TG 8:0_12:0_18:1

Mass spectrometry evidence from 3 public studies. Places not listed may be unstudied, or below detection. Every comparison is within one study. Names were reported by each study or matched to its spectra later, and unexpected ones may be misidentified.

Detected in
MIA PaCa-2 cells (Homo sapiens)  1 study
white adipose tissue (Homo sapiens)  1 study

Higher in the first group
low vs high oleic acid diet, both with vehicle — blood plasma of B16F10 melanoma-bearing C57BL/6 mice — 40x (n=6)